# Homo sapiens RUFY2 – RUN and FYVE domain-containing protein 2 (entries 1 to 157 of 315)

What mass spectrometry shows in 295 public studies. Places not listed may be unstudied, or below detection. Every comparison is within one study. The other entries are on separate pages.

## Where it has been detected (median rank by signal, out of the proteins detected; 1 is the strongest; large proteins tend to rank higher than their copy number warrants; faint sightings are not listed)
soleus muscle: rank 450 of 5800 (1 study)
MDA-MB-231-LM2 cells: rank 1000 of 5600 (1 study)
LM2 cells: rank 1100 of 7400 (1 study)
oral squamous cell carcinoma: rank 950 of 4600 (1 study)
EGI-1 cells: rank 1100 of 5800 (1 study)
colon cancer cells: rank 1300 of 6100 (1 study)
white matter: rank 1100 of 4100 (2 studies, 140 to 2100)
urothelial cells (Homo sapiens with BK polyomavirus): rank 1600 of 7500 (1 study)
urothelial cells: rank 1600 of 7500 (1 study)
chorionic villi: rank 760 of 1500 (1 study)
frontal cortex: rank 1400 of 5300 (2 studies, 1300 to 1600)
parietal cortex: rank 1200 of 3700 (1 study)
midbrain organoids: rank 1700 of 6300 (1 study)
HFFF-TERT fibroblasts (Homo sapiens with human cytomegalovirus): rank 1600 of 5800 (1 study)
prefrontal cortex: rank 2000 of 8500 (1 study)
KCNR cells: rank 2000 of 8700 (1 study)
SK-N-BE(2) cells (Homo sapiens with Human alphaherpesvirus 3): rank 1600 of 5600 (1 study)
renal proximal tubular epithelial cells: rank 2000 of 7500 (1 study)
synovial membrane: rank 1900 of 7000 (1 study)
renal proximal tubular epithelial cells (Homo sapiens with BK polyomavirus): rank 2000 of 7500 (1 study)
retinal pigment epithelium: rank 2000 of 7100 (1 study)
colon goblet cells: rank 2000 of 6800 (1 study)
MAST109 cells: rank 2300 of 8700 (1 study)
NB1 cells: rank 2300 of 8300 (2 studies, 1000 to 3600)
temporal lobe: rank 1600 of 3800 (1 study)
Mast97 cells: rank 2400 of 8700 (1 study)
SK-BR-3 cells: rank 2000 of 5700 (2 studies, 1500 to 2400)
iPSC-derived cortical neurons: rank 1900 of 5500 (2 studies, 1200 to 2600)
coronary artery smooth muscle cells: rank 1700 of 4000 (1 study)
LX-2 cells: rank 2300 of 7300 (2 studies, 1800 to 2700)
iPSC-derived neurons: rank 2200 of 6900 (3 studies, 93 to 2300)
induced neurons: rank 2400 of 7600 (3 studies, 850 to 2600)
kidney tubular epithelial cells: rank 2700 of 9200 (1 study)
MCF7 and T47D cells: rank 2400 of 7400 (1 study)
PSN1 cells: rank 2700 of 8900 (1 study)
exocrine pancreas: rank 2300 of 6700 (1 study)
iPSC-derived astrocytes (Homo sapiens with JC polyomavirus): rank 2500 of 7600 (1 study)
MRC-5 cells: rank 2200 of 5900 (1 study)
HFFF2 cells: rank 2400 of 6700 (1 study)
SK-OV-3 cells: rank 2000 of 4800 (1 study)
breast tumor: rank 2100 of 4900 (1 study)
Hs 578T cells: rank 2200 of 5500 (1 study)
MRC-5 cells (Homo sapiens with Simian adenovirus Y25 with Severe acute respiratory syndrome coronavirus 2): rank 2300 of 5900 (1 study)
hTERT RPE-1 cells: rank 2500 of 7100 (3 studies, 2000 to 3700)
THP-1 macrophages (Homo sapiens with Vaccinia virus): rank 2600 of 7200 (1 study)
temporal cortex: rank 2100 of 4800 (2 studies, 1900 to 2400)
ReN-derived astrocytes: rank 1500 of 2300 (1 study)
foreskin fibroblasts: rank 2800 of 7200 (1 study)
iPSC-derived retinal pigment epithelium: rank 2800 of 7600 (1 study)
BT-20 cells: rank 2900 of 8100 (1 study)
prostate cancer organoids: rank 2800 of 7100 (1 study)
pancreas: rank 2600 of 6300 (2 studies, 2500 to 2800)
iPSC-derived neural cells: rank 3000 of 8300 (1 study)
valve interstitial cells: rank 2900 of 7600 (1 study)
cervical squamous cell carcinoma cells: rank 2700 of 6300 (1 study)
glioma stem cells: rank 3100 of 8500 (2 studies, 2500 to 3700)
TIG-3 cells: rank 2800 of 6700 (1 study)
fibroblasts: rank 2800 of 6800 (3 studies, 2500 to 3300)
pleura: rank 2600 of 5500 (1 study)
HFFF2 cells (Homo sapiens with Human betaherpesvirus 5): rank 2900 of 6800 (1 study)
fibroblasts (Homo sapiens with Human betaherpesvirus 5): rank 2900 of 6900 (1 study)
T24 cells: rank 3100 of 7700 (2 studies, 2000 to 4200)
placenta barrier model: rank 3000 of 7000 (1 study)
astrocytes: rank 2700 of 5600 (1 study)
transplanted colon organoids: rank 3000 of 6700 (1 study)
iPSC-derived dopaminergic neurons: rank 3400 of 8800 (1 study)
medulloblastoma tumor: rank 3300 of 8300 (1 study)
pancreatic islets: rank 3100 of 6900 (1 study)
N/TERT-1 keratinocytes: rank 3100 of 6900 (1 study)
HT-1080 cells: rank 3500 of 8900 (1 study)
substantia nigra: rank 2700 of 5200 (1 study)
HaCaT cells (Homo sapiens with Human alphaherpesvirus 1): rank 2900 of 5800 (1 study)
cultured breast cell line: rank 3200 of 6900 (1 study)
fibroblasts (Homo sapiens with Murine respirovirus): rank 3300 of 7300 (1 study)
medulloblastoma: rank 3400 of 7700 (2 studies, 3300 to 3400)
MDA-MB-231 cells: rank 3100 of 6500 (12 studies, middle half 2300 to 3600)
A549 cells (Homo sapiens with Influenza A virus): rank 3600 of 8800 (2 studies, 3000 to 4200)
THP-1 macrophages: rank 3100 of 6300 (2 studies, 2600 to 3600)
HaCaT cells: rank 3400 of 7700 (2 studies, 2800 to 4000)
brainstem: rank 2500 of 4000 (1 study)
GSC456 glioblastoma stem cells: rank 3300 of 7000 (1 study)
HFFF-TERT fibroblasts: rank 3300 of 6900 (2 studies, 2700 to 3900)
kidney: rank 3200 of 6400 (1 study)
mesenchymal stem cells: rank 3300 of 6900 (2 studies, 2500 to 4200)
HFFF-TERT fibroblasts (Homo sapiens with Vaccinia virus): rank 3300 of 6900 (2 studies, 2800 to 3900)
HPAF-II cells: rank 2800 of 4900 (1 study)
H441 cells: rank 3500 of 7700 (2 studies, 3500 to 3600)
iPSC-derived midbrain dopaminergic neurons: rank 3400 of 6800 (2 studies, 2500 to 4200)
exocrine pancreas parenchyma: rank 3200 of 5900 (1 study)
Capan-2 cells: rank 2900 of 4900 (1 study)
liver: rank 3600 of 7500 (2 studies, 1600 to 5500)
PC-3 cells: rank 3600 of 7500 (5 studies, 3100 to 4600)
OV81.2 cells: rank 3500 of 7200 (1 study)
hippocampus: rank 2700 of 4100 (1 study)
MEL202 R625G-DEG cells: rank 3700 of 7900 (1 study)
T47D cells: rank 3200 of 5700 (4 studies, 1300 to 3700)
OVCAR-3 cells: rank 3900 of 8700 (2 studies, 3800 to 4000)
dentate gyrus: rank 2900 of 4900 (1 study)
cortical organoids: rank 3200 of 6100 (1 study)
BT-549 cells: rank 3500 of 7000 (3 studies, 3100 to 3700)
bone marrow mesenchymal stem cells: rank 3100 of 5500 (2 studies, 2200 to 4000)
blastocyst: rank 3200 of 5800 (1 study)
D283 Med cells: rank 4200 of 9600 (1 study)
iPSC-derived neuronal cells: rank 3700 of 7600 (1 study)
cerebral cortex: rank 3200 of 5600 (1 study)
skin: rank 2900 of 4400 (2 studies, 2100 to 3600)
mesangial cells: rank 3600 of 6800 (1 study)
NCI-H660 cells: rank 4200 of 9500 (1 study)
BE(2)-C cells: rank 3700 of 7400 (1 study)
Panc 10.05 cells: rank 3200 of 5500 (1 study)
A549-ACE2 cells (Homo sapiens with Severe acute respiratory syndrome coronavirus 2): rank 3500 of 6300 (1 study)
RKO cells: rank 3700 of 7100 (2 studies, 3500 to 3900)
HMC3 cells: rank 4000 of 8200 (1 study)
SKOV3-IP1 cells: rank 3500 of 6300 (1 study)
cholangiocytes: rank 3800 of 7500 (1 study)
PEO1 cells: rank 3500 of 6300 (1 study)
A549-ACE2 cells: rank 3500 of 6300 (1 study)
dermal fibroblasts: rank 3400 of 5800 (4 studies, 2300 to 3500)
fibroblasts (Homo sapiens with human cytomegalovirus): rank 3600 of 6600 (1 study)
BT-474 cells: rank 3300 of 5600 (3 studies, 2000 to 5200)
SH-SY5Y cells: rank 4200 of 8700 (7 studies, 2900 to 5600)
ARPE-19 cells: rank 4100 of 8300 (1 study)
skin organoid epidermis: rank 3800 of 7100 (1 study)
SEM cells: rank 4000 of 8100 (1 study)
osteoblasts: rank 3800 of 7100 (1 study)
MCF-7 cells: rank 3900 of 7600 (10 studies, middle half 2700 to 5000)
vertebra: rank 3400 of 5700 (1 study)
U251 cells: rank 3700 of 6600 (2 studies)
iPSC-derived astrocytes: rank 3800 of 6900 (2 studies, 2700 to 4800)
MIA PaCa-2 cells: rank 3700 of 6500 (4 studies, 3400 to 5300)
OV231 cells: rank 3800 of 7200 (1 study)
articular chondrocytes: rank 3900 of 7200 (1 study)
SNU-C5 cells (Homo sapiens with Escherichia coli): rank 4300 of 9100 (1 study)
22Rv1 cells: rank 3800 of 7000 (2 studies, 3100 to 4500)
astrocytes (Homo sapiens with Severe acute respiratory syndrome coronavirus 2): rank 3400 of 5600 (1 study)
pancreatic stroma: rank 3400 of 5300 (1 study)
U2OS cells: rank 3900 of 7400 (7 studies, 2600 to 5000)
iPSC-derived endothelial cells: rank 3800 of 6700 (1 study)
HUVEC: rank 3700 of 6500 (3 studies, 3600 to 4100)
bone marrow mesenchymal stromal cells: rank 3500 of 5800 (1 study)
SW480 cells: rank 4300 of 8500 (2 studies, 3900 to 4600)
skin fibroblasts: rank 3800 of 6800 (2 studies, 2600 to 5000)
SNU-C5 cells: rank 4200 of 8000 (1 study)
OVCAR-8 cells: rank 3600 of 6000 (1 study)
SK-N-BE(2) cells: rank 4100 of 7600 (1 study)
MDA-MB-468 cells: rank 4200 of 8200 (2 studies, 2100 to 6400)
MCF10A cells: rank 3900 of 6800 (4 studies, 2200 to 5100)
Caco-2 cells: rank 4000 of 7100 (2 studies, 3700 to 4200)
embryoid bodies: rank 4000 of 7200 (1 study)
HT-29 cells: rank 4500 of 9100 (3 studies, 4400 to 4800)
SW620 cells: rank 4200 of 7900 (1 study)
gingival fibroblasts (Homo sapiens with Human alphaherpesvirus 1): rank 3400 of 5200 (1 study)
HCCLM3 cells: rank 3600 of 5800 (1 study)
cerebral organoids: rank 4200 of 7700 (2 studies, 3200 to 5200)
induced pluripotent stem cells: rank 4100 of 7500 (2 studies, 4100 to 4200)
synovial fibroblasts: rank 3700 of 6000 (1 study)
glioblastoma cells: rank 4100 of 7200 (3 studies, 2400 to 4300)